## protein-histidine N-methyltransferase (CELE_K01A11.2) in Caenorhabditis elegans

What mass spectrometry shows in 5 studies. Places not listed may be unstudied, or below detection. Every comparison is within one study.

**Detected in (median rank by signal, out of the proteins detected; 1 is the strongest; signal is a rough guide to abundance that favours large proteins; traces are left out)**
whole organism  #2600 of 4500 (1 study)
young adult  #3100 of 5400 (1 study)
whole body  #3100 of 5100 (3 studies, 2600 to 3300)